Title: PA14_14130 (SnoaL-like domain-containing protein), Pseudomonas aeruginosa [A0A0H2ZFD0]

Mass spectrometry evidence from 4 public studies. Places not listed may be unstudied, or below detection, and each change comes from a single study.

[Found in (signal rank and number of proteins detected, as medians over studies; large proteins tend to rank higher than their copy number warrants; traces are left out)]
  pellicle biofilm [rank 800 of 1800 (1 study)]
  cultured cells [rank 1600 of 2700 (3 studies, 1500 to 1700)]

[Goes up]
  10 µM calprotectin vs untreated [Pseudomonas aeruginosa PA14 cells grown in metal-replete chemically defined medium]: 1.5x (n=5)

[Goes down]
  nutrient-replete growth vs 48 h nitrogen starvation [Pseudomonas aeruginosa UCBPP-PA14 cells in MOPS minimal medium]: 2.8x (n=4)